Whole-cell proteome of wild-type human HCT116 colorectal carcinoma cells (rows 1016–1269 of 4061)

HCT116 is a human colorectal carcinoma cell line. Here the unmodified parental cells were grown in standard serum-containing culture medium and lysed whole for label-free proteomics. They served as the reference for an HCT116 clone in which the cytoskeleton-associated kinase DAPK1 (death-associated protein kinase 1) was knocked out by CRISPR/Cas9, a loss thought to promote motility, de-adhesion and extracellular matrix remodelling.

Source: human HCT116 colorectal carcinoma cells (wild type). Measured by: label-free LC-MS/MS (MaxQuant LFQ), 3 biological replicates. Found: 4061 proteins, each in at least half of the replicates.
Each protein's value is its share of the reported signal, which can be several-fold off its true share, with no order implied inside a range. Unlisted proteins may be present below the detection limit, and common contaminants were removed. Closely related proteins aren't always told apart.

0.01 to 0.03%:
- AATF
- ABCB10
- ABCC4
- ABI1
- ACAD9
- ACBD3
- ACIN1
- ACO1
- ACOT7
- ACOX1
- ADK
- ADSL
- AGPS
- AIFM1
- AIMP1
- AK3
- AKAP8
- APIP
- AQR
- ARCN1
- ARPC1B
- ARPC5L
- ATP5MG
- BAG2
- BAZ1B
- BCAT2
- BPNT1
- CAPZB
- CBX5
- CCDC47
- CDC42BPB
- CDC5L
- CDC73
- CDK5RAP3
- CIAO2B
- CLIC4
- CLPP
- CNN2
- CNN3
- COMMD1
- COPS4
- COTL1
- CTPS1
- CYFIP1
- DCUN1D5
- DDX20
- DHCR24
- DKC1
- DNAJB11
- DNAJC3
- DNAJC9
- DPM1
- DSTN
- EBNA1BP2
- EBP
- EEA1
- EEF1E1
- EFL1
- EIF2B4
- EIF3H
- EIF3K
- EIF4G2
- ELOB
- EMG1
- EXOSC3
- FARSB
- FUBP3
- FXR1
- GAR1
- GET3
- GIT1
- GLB1L2
- GLRX
- GLRX3
- GNG5
- GPRC5A
- GRPEL1
- GRWD1
- H1-10
- HDGFL2
- HDHD3
- HDLBP
- HEXB
- HIBADH
- HLA-A
- HMBS
- HMGCL
- HTATSF1
- IARS2
- IDE
- IDH1
- IDI1
- IGF2R
- IMPA1
- INF2
- IPO9
- ITGB5
- ITPR3
- JPT1
- KRR1
- LARP1
- LBR
- LEMD3
- LGALS3BP
- LHPP
- LSM2
- LSM5
- LYPLA2
- MAGEB2
- MARCKS
- MBOAT7
- MCM7
- MGST3
- MMS19
- MPHOSPH10
- MPST
- MRPL13
- MRPL21
- MRPL23
- MRPL37
- MRPL52
- MRPS18C
- MRPS30
- MRPS9
- MTA2
- MVD
- MVP
- MYOF
- NAA15
- NACA
- NAPRT
- NCBP1
- NDUFA8
- NDUFS2
- NHP2
- NOC3L
- NOP2
- NOP9
- NPLOC4
- NT5C2
- NUDC
- NUDT5
- NUP155
- NUP50
- OCIAD1
- OGA
- OXCT1
- PABPC4
- PAPSS1
- PDHA1
- PDHX
- PDP1
- PFAS
- PGM3
- PICALM
- PITPNB
- PLS3
- PM20D2
- PMPCA
- PMPCB
- POLR1C
- POLR2L
- POMP
- PON2
- PPP1R10
- PPP1R12A
- PPP6R1
- PPT1
- PREP
- PRPF3
- PSMA6
- PTCD3
- PTER
- PTK7
- PTPN1
- PTRH2
- QARS1
- RAB10
- RAE1
- RANBP2
- RBM10
- RBM12B
- RBM4
- RBP1
- RETSAT
- RFC3
- RFC4
- RPA1
- RPE
- RPF2
- RPL18A
- RPL21
- RPL23A
- RPL28
- RPL8
- RPRD1B
- RPS11
- RPS15A
- RRS1
- SARS1
- SCRIB
- SDHB
- SEC16A
- SEC23IP
- SEC24C
- SGTA
- SIGMAR1
- SIN3A
- SKIC8
- SLC16A1
- SLC25A1
- SLC25A22
- SMN1
- SMU1
- SNRNP40
- SNRNP70
- SNU13
- SRM
- SRP68
- SRP9
- SRSF5
- STK39
- SUN1
- SYMPK
- TIMM13
- TIMM44
- TIMM50
- TMED7
- TMOD3
- TOMM20
- TOR1AIP2
- TPM4
- TRAPPC4
- TRIM25
- TRIM72
- TRMT10C
- TRMT1L
- TRUB1
- TUBG1/TUBG2
- TWF2
- TXNL1
- U2SURP
- UBE2I
- UBQLN4
- USP14
- USP39
- UTP4
- VAC14
- VIRMA
- VPS35
- WDR43
- YARS2
- YME1L1
- YWHAH